**Staphylococcus aureus SAUSA300_0628 – Glycerol-3-phosphate cytidylyltransferase [A0A0H2XED9]**

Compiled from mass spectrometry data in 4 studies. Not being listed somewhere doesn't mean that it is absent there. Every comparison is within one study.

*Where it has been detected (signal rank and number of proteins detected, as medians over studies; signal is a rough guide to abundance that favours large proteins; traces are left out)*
  cultured cells; no. 710 of 1900 (3 studies, 550 to 860)

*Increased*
  6 µM L15 (5 h) vs DMSO — Staphylococcus aureus USA300 Lac (JE2) cells — 1.8x (n=4)
  growth in milk vs growth on BHI — Staphylococcus aureus JE2 (MRSA) cultures grown on agar — 3.2x (n=5)
  growth in milk vs growth on bovine serum — Staphylococcus aureus JE2 (MRSA) cultures grown on agar — 3.4x (n=5)

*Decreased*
  6 h vs 3 h of growth — secreted proteins from Staphylococcus aureus USA300 LAC cultures grown in TSB — 2.5x (n=4)